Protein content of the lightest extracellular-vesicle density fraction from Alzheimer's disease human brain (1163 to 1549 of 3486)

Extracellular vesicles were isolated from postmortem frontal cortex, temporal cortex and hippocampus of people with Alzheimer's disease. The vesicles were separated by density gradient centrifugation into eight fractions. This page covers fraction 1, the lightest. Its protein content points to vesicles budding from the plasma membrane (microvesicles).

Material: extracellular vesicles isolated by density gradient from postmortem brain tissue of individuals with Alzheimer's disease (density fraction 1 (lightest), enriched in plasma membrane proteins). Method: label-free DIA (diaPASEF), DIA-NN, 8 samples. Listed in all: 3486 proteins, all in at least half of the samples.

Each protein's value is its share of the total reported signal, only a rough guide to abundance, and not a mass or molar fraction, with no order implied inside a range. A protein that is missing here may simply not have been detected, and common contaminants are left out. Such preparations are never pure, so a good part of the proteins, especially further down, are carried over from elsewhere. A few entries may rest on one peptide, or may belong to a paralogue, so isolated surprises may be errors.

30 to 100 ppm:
A1BG: annotated in: secreted; ABCC4: annotated in: basolateral cell membrane and apical cell membrane; ABR: annotated in: cell projection and dendritic spine; ACAA2: annotated in: mitochondrion; ACADS: annotated in: mitochondrion; ACAT2: annotated in: cytoplasm and cytosol; ACTR1A: annotated in: cytoplasm and cytoskeleton; ACTR1B: annotated in: cytoplasm and cytoskeleton; ACTR3B: annotated in: cytoplasm and cytoskeleton.
ADA: annotated in: cell membrane and cell junction; ADAM9: annotated in: cell membrane and secreted; ADCY1: annotated in: membrane and cell membrane; ADISSP: annotated in: secreted; ADO; ADPRS: annotated in: nucleus and cytoplasm; AHCYL2: annotated in: cytoplasm and microsome; AHSA1: annotated in: cytoplasm and cytosol; AKR1C3: annotated in: cytoplasm.
AKR7A3: annotated in: cytoplasm; ALDH1L2: annotated in: mitochondrion; AMPD2; ANTXR1: annotated in: cell membrane and cell projection; APEX1: annotated in: nucleus and nucleolus; APLNR: annotated in: cell membrane; ARF6: annotated in: cytoplasm and cytosol; ARL3: annotated in: Golgi and cytoplasm; ARL6IP1: annotated in: endomembrane system and endoplasmic reticulum.
ARL8B: annotated in: late endosome membrane and lysosome; ARPC4: annotated in: cytoplasm and cytoskeleton; ARPC5: annotated in: cytoplasm and cytoskeleton; ARSA: annotated in: endoplasmic reticulum and lysosome; ATG7: annotated in: cytoplasm and preautophagosomal structure; ATIC: annotated in: cytoplasm and cytosol; ATP2A2: annotated in: endoplasmic reticulum and sarcoplasmic reticulum membrane; ATP5F1C: annotated in: mitochondrion; ATP5F1D: annotated in: mitochondrion.
ATP5MK: annotated in: mitochondrion; ATP5PO: annotated in: mitochondrion; ATP6V0D2; ATP6V1G1: annotated in: apical cell membrane; ATRN: annotated in: cell membrane and secreted; AZGP1: annotated in: secreted; BAIAP2: annotated in: cytoplasm and membrane; BCAP31: annotated in: endoplasmic reticulum; BCAT1: annotated in: cytoplasm.
BCS1L: annotated in: mitochondrion; BSN: annotated in: cytoplasm and presynaptic active zone; BST1: annotated in: cell membrane; BST2: annotated in: Golgi and cell membrane; BTN2A1: annotated in: membrane; BTN3A3: annotated in: cell membrane; C11orf68; CA14: annotated in: membrane; CADM1: annotated in: cell membrane and synapse.
CADPS: annotated in: synapse and cytoplasmic vesicle; CADPS2/CADPS: annotated in: cytoplasmic vesicle membrane and synapse; CAND2/CAND1: annotated in: nucleus; CAP2: annotated in: cell membrane; CCN2: annotated in: secreted and extracellular space; CCT4: annotated in: cytoplasm and melanosome; CCT6A: annotated in: cytoplasm; CCT6B: annotated in: cytoplasm; CD58: annotated in: cell membrane.
CDC42SE2: annotated in: cytoplasm and cytoskeleton; CDS2: annotated in: endoplasmic reticulum; CEMIP2: annotated in: cell membrane; CHKB; CHMP6: annotated in: endomembrane system and endosome membrane; CHORDC1; CHRM1: annotated in: cell membrane and postsynaptic cell membrane; CISD2: annotated in: endoplasmic reticulum and mitochondrion; CKAP5: annotated in: cytoplasm and cytoskeleton.
CLCN4: annotated in: early endosome membrane and late endosome membrane; CLIC4: annotated in: cytoplasm and cytoskeleton; CLPTM1: annotated in: membrane; CLTB: annotated in: cytoplasmic vesicle membrane and membrane; CMTM4: annotated in: membrane; CNOT3: annotated in: cytoplasm and nucleus; CNPY2: annotated in: endoplasmic reticulum; CNTN2: annotated in: cell membrane; CNTNAP5: annotated in: membrane.
COL18A1: annotated in: secreted and extracellular space; COL6A3: annotated in: secreted and extracellular space; COMT: annotated in: cytoplasm and cell membrane; COPS2: annotated in: cytoplasm and nucleus; COX6C: annotated in: mitochondrion; CPNE1: annotated in: nucleus and cytoplasm; CPNE7: annotated in: cytoplasm and nucleus; CRAT: annotated in: endoplasmic reticulum and peroxisome; CSDE1: annotated in: cytoplasm and stress granule.
CSNK2A1: annotated in: nucleus; CST3: annotated in: secreted; CTBP1: annotated in: cytoplasm and nucleus; CTNNA1: annotated in: cytoplasm and cytoskeleton; CYB5R2; CYBB: annotated in: cell membrane; CYBRD1: annotated in: cell membrane and apical cell membrane; DAG1: annotated in: secreted and extracellular space; DARS1: annotated in: cytoplasm and cytosol.
DBNL: annotated in: cytoplasm and cytoskeleton; DCTN1: annotated in: cytoplasm and cytoskeleton; DCTN2: annotated in: cytoplasm and cytoskeleton; DCXR: annotated in: membrane; DKK3: annotated in: secreted; DMTN: annotated in: cytoplasm and cytosol; DNASE1L1: annotated in: endoplasmic reticulum; DNPEP: annotated in: cytoplasm; DNPH1: annotated in: cytoplasm and nucleus.
DYNC1I2: annotated in: cytoplasm and cytoskeleton; DYNC1LI2: annotated in: cytoplasm and cytoskeleton; DYNLT3: annotated in: nucleus and cytoplasm; ECHDC1: annotated in: cytoplasm and cytosol; ECHS1: annotated in: mitochondrion; ECI1: annotated in: mitochondrion; EDIL3: annotated in: secreted; EHD3: annotated in: recycling endosome membrane and cell membrane; EIF2S1: annotated in: cytoplasm and stress granule.
EIF4B; ENSA/ARPP19: annotated in: cytoplasm; EPHA5/EPHA4: annotated in: cell membrane and cell projection; EPPK1/PLEC: annotated in: cytoplasm and cytoskeleton; EPRS1: annotated in: cytoplasm and cytosol; ERAP1: annotated in: endoplasmic reticulum; ERMN: annotated in: cytoplasm and cytoskeleton; EWSR1: annotated in: nucleus and cytoplasm; F11R: annotated in: cell junction and tight junction.
FAAH: annotated in: endomembrane system and cytoplasm; FECH: annotated in: mitochondrion; FGF1: annotated in: secreted and cytoplasm; FIS1: annotated in: mitochondrion and peroxisome; FLNB: annotated in: cytoplasm and cell cortex; FOLR2: annotated in: cell membrane and secreted; FXYD7: annotated in: cell membrane; FYN: annotated in: cytoplasm and nucleus; GABRA2: annotated in: postsynaptic cell membrane and cell membrane.
GABRA3: annotated in: postsynaptic cell membrane and cell membrane; GALM: annotated in: cytoplasm; GATD1: annotated in: secreted and early endosome; GATM: annotated in: mitochondrion and cytoplasm; GC: annotated in: secreted; GCDH: annotated in: mitochondrion; GCLC; GET3: annotated in: cytoplasm and endoplasmic reticulum; GFER: annotated in: mitochondrion and cytoplasm.
GFUS; GGH: annotated in: secreted and extracellular space; GGT3P/GGT1: annotated in: membrane; GGT5: annotated in: membrane; GJB6: annotated in: cell membrane and cell junction; GNG7: annotated in: cell membrane; GNPDA2: annotated in: cytoplasm; GOLGA7: annotated in: Golgi; GOLGA7B: annotated in: cell membrane and Golgi.
GPD2: annotated in: mitochondrion; GPHN: annotated in: postsynaptic cell membrane and cell membrane; GPR158: annotated in: cell membrane and postsynaptic cell membrane; GRIN2B: annotated in: cell membrane and postsynaptic cell membrane; GUCY1B1: annotated in: cytoplasm; H1-4/H1-3/H1-2: annotated in: nucleus and chromosome; H2BC12/H2BC11/H2BC17/…: annotated in: nucleus and chromosome; H3C1/H3-3A/H3-4/…: annotated in: nucleus and chromosome; HADHB: annotated in: mitochondrion and endoplasmic reticulum.
HAPLN2: annotated in: secreted and extracellular space; HBG1; HDGFL2/HDGFL3: annotated in: nucleus and cytoplasm; HDGFL3: annotated in: nucleus; HSD17B4: annotated in: peroxisome; HSP90AA4P: annotated in: cytoplasm; HSPA4L/HSPA4/HSPH1: annotated in: cytoplasm and nucleus; HYOU1: annotated in: endoplasmic reticulum; IDH3A: annotated in: mitochondrion.
IDI1: annotated in: peroxisome; IFITM3: annotated in: cell membrane and late endosome membrane; IGHG2/IGHG3: annotated in: secreted and cell membrane; IL1RAPL1: annotated in: cell membrane and cytoplasm; ILF2: annotated in: nucleus and nucleolus; ILF3: annotated in: nucleus and nucleolus; ISOC2: annotated in: cytoplasm and nucleus; ITGA3: annotated in: cell membrane and cell projection; ITGA5: annotated in: cell membrane and cell junction.
ITGAL: annotated in: cell membrane; ITGB5: annotated in: cell membrane; ITSN1: annotated in: endomembrane system and synapse; JMJD7: annotated in: nucleus and cytoplasm; KCNA2/KCNA3/KCNA1: annotated in: cell membrane and membrane; KCTD8: annotated in: presynaptic cell membrane and postsynaptic cell membrane; KHSRP: annotated in: nucleus and cytoplasm; KIAA1549L: annotated in: membrane; KIF5B: annotated in: cytoplasm and cytoskeleton.
L1CAM: annotated in: cell membrane and cell projection; LAMC1: annotated in: secreted and extracellular space; LAMTOR2: annotated in: late endosome membrane and lysosome; LAMTOR3: annotated in: late endosome membrane; LGALS3BP: annotated in: secreted and extracellular space; LINGO1: annotated in: cell membrane; LMBRD2: annotated in: cell membrane; LMNA: annotated in: nucleus and nucleoplasm; LPAR1: annotated in: cell surface and cell membrane.
LRPPRC: annotated in: mitochondrion and nucleus; LSM2: annotated in: nucleus; MAN2C1: annotated in: cytoplasm; MAPRE2: annotated in: cytoplasm and cytoskeleton; MBOAT7: annotated in: endoplasmic reticulum; METAP2: annotated in: cytoplasm; METTL26; MFGE8: annotated in: membrane and secreted; MFSD4A: annotated in: membrane.
MT-ND4: annotated in: mitochondrion; MTAP: annotated in: cytoplasm and nucleus; MVP: annotated in: cytoplasm and nucleus; MYL12B/MYL12A; MYLK: annotated in: cytoplasm and cell projection; MYO1D: annotated in: cytoplasm and perikaryon; MYOF: annotated in: cell membrane and nucleus; NADK2: annotated in: mitochondrion; NAE1: annotated in: cell membrane.
NAPRT: annotated in: cytoplasm and cytosol; NDEL1: annotated in: cytoplasm and cytoskeleton; NDUFA13: annotated in: mitochondrion and nucleus; NDUFAB1: annotated in: mitochondrion; NDUFB10: annotated in: mitochondrion; NDUFB6: annotated in: mitochondrion; NDUFS2: annotated in: mitochondrion; NDUFS8: annotated in: mitochondrion; NDUFV2: annotated in: mitochondrion.
NEO1: annotated in: cell membrane; NME3: annotated in: mitochondrion and cytoplasm; NMT2/NMT1: annotated in: cytoplasm and membrane; NPM1: annotated in: nucleus and nucleolus; NRXN1: annotated in: presynaptic cell membrane; NRXN3: annotated in: presynaptic cell membrane; NT5C: annotated in: cytoplasm; NT5DC3; NUDT16: annotated in: nucleus and nucleoplasm.
NUDT5: annotated in: nucleus; NYAP2; OGA: annotated in: nucleus and cytoplasm; OPA1: annotated in: mitochondrion; PA2G4: annotated in: cytoplasm and nucleus; PABPC1/PABPC4: annotated in: cytoplasm and stress granule; PACS1: annotated in: Golgi; PACSIN2: annotated in: cytoplasm and cytoskeleton; PAFAH1B3: annotated in: cytoplasm.
PCBD1: annotated in: cytoplasm and nucleus; PCBP1: annotated in: nucleus and cytoplasm; PCBP2: annotated in: nucleus and cytoplasm; PCCA: annotated in: mitochondrion; PCLO: annotated in: presynaptic active zone; PDCD6IP: annotated in: cytoplasm and cytosol; PDE1A; PDE2A: annotated in: cell membrane and mitochondrion; PDE6D: annotated in: cytoplasm and cytosol.
PDHB: annotated in: mitochondrion; PDIA4: annotated in: endoplasmic reticulum and melanosome; PDIA6: annotated in: endoplasmic reticulum and cell membrane; PFKL: annotated in: cytoplasm; PGM2: annotated in: cytoplasm and cytosol; PGM3; PGP; PGRMC1: annotated in: microsome membrane and smooth endoplasmic reticulum membrane; PHPT1: annotated in: cytoplasm.
PHYHIPL; PHYKPL: annotated in: mitochondrion; PI4KA: annotated in: cytoplasm and cell membrane; PICALM: annotated in: cell membrane and membrane; PIP4K2B: annotated in: endoplasmic reticulum and cell membrane; PIP4K2C: annotated in: endoplasmic reticulum and cytoplasm; PIR: annotated in: nucleus and cytoplasm; PLCXD3: annotated in: cytoplasm; PLLP: annotated in: cell membrane and myelin membrane.
PLXNA1: annotated in: cell membrane; PLXNC1: annotated in: membrane; POMGNT2: annotated in: endoplasmic reticulum; PPA2: annotated in: mitochondrion; PPM1A: annotated in: nucleus and cytoplasm; PPP2R2A/PPP2R2C; PPP2R5E: annotated in: cytoplasm; PPP3R1: annotated in: cytoplasm and cytosol; PREPL: annotated in: cytoplasm and cytosol.
PRKAG1; PRMT5: annotated in: cytoplasm and nucleus; PRPS2/PRPS1; PRPSAP1; PSMB7: annotated in: cytoplasm and nucleus; PSMC3: annotated in: cytoplasm and nucleus; PSMC4: annotated in: cytoplasm and nucleus; PSMD1; PSMD3.
PSME1; PTMA: annotated in: nucleus; PTPRA: annotated in: cell membrane and cell junction; PTPRD: annotated in: membrane; QPRT; RAB22A: annotated in: endosome membrane and cell membrane; RAB23: annotated in: cell membrane and cytoplasm; RAB2B: annotated in: cell membrane and endoplasmic reticulum; RAI14: annotated in: cytoplasm and cytoskeleton.
RALB: annotated in: cell membrane and midbody; RAP2C: annotated in: cytoplasm and recycling endosome membrane; RASA1: annotated in: cytoplasm; RGN: annotated in: cytoplasm; RGS6/RGS7: annotated in: cytoplasm and cytosol; RHCG: annotated in: cell membrane and apical cell membrane; RO60: annotated in: cytoplasm; RPL4: annotated in: cytoplasm; RPL7A: annotated in: cytoplasm.
RPS10: annotated in: cytoplasm and nucleus; RPS14: annotated in: cytoplasm and nucleus; RPS15: annotated in: cytoplasm; RPS16: annotated in: cytoplasm and nucleus; RPS28: annotated in: cytoplasm and cytosol; RPS3: annotated in: cytoplasm and nucleus; RPS3A: annotated in: cytoplasm and nucleus; RPS4X: annotated in: cytoplasm and nucleus; RPS6KA2: annotated in: nucleus and cytoplasm.
RPSA: annotated in: cell membrane and cytoplasm; RSU1; SCAMP1: annotated in: Golgi and recycling endosome membrane; SCN3B: annotated in: cell membrane; SDCBP: annotated in: cell junction and focal adhesion; SDHC: annotated in: mitochondrion; SERINC1: annotated in: endoplasmic reticulum; SH3GLB2: annotated in: cytoplasm; SLC11A2: annotated in: early endosome membrane and apical cell membrane.
SLC17A6: annotated in: cytoplasmic vesicle and secretory vesicle; SLC25A12/SLC25A13: annotated in: mitochondrion; SLC25A6: annotated in: mitochondrion and membrane; SLC6A8/SLC6A12/SLC6A11/…: annotated in: cell membrane and apical cell membrane; SLC6A9: annotated in: cell membrane; SLC7A2: annotated in: cell membrane; SLC7A6: annotated in: cell membrane; SMG1: annotated in: nucleus and cytoplasm; SNRPD1: annotated in: cytoplasm and cytosol.
SOD3: annotated in: secreted and extracellular space; SORL1: annotated in: Golgi and endosome membrane; SRGAP1; SRM; STAM: annotated in: cytoplasm and early endosome membrane; STIM1: annotated in: cell membrane and endoplasmic reticulum; STX4: annotated in: cell membrane and cell projection; STXBP5: annotated in: cytoplasm and cell membrane; STXBP5L: annotated in: cytoplasm and cell membrane.
SUB1: annotated in: nucleus; SUGT1: annotated in: cytoplasm and nucleus; SYN3: annotated in: cytoplasmic vesicle and secretory vesicle; TARS1: annotated in: cytoplasm; TARS3/TARS1: annotated in: cytoplasm and nucleus; TBCA: annotated in: cytoplasm and cytoskeleton; TBCB: annotated in: cytoplasm and cytoskeleton; TCEAL5/TCEAL3: annotated in: nucleus; TLE1/TLE4: annotated in: nucleus.
TLN1: annotated in: cell projection and ruffle membrane; TLN2: annotated in: cytoplasm and cell junction; TMCO1: annotated in: endoplasmic reticulum and Golgi; TMED2: annotated in: cytoplasmic vesicle membrane and cytoplasmic vesicle; TMED9: annotated in: endoplasmic reticulum and Golgi; TMEM163: annotated in: cytoplasmic vesicle and secretory vesicle; TMX4: annotated in: nucleus and endoplasmic reticulum; TNC: annotated in: secreted and extracellular space; TPP2: annotated in: cytoplasm and nucleus.
TPRG1L: annotated in: cytoplasmic vesicle and secretory vesicle; TRIM3/TRIM2: annotated in: cytoplasm and early endosome; TRPV2: annotated in: cell membrane and cytoplasm; TSNAX: annotated in: cytoplasm and perinuclear region; TSPAN2: annotated in: membrane; TTR: annotated in: secreted and cytoplasm; TWF1: annotated in: cytoplasm and cytoskeleton; TWF2: annotated in: cytoplasm and cytoskeleton; TXNRD1: annotated in: cytoplasm and nucleus.
UBE2D2; UBE2M; UBE2O: annotated in: cytoplasm and nucleus; UBE2Z: annotated in: cytoplasm and nucleus; UFC1; UGGT1: annotated in: endoplasmic reticulum; UQCRQ: annotated in: mitochondrion; UROD: annotated in: cytoplasm and cytosol; USP24.
VBP1: annotated in: cytoplasm and nucleus; VPS13A: annotated in: mitochondrion and endoplasmic reticulum; VPS13C: annotated in: mitochondrion and lipid droplet; VPS26A: annotated in: cytoplasm and endosome membrane; VPS26B: annotated in: cytoplasm and membrane; WASF1: annotated in: cytoplasm and cytoskeleton; ZBTB16: annotated in: nucleus and nuclear body; ZC3H7A: annotated in: nucleus; ZNF430: annotated in: nucleus.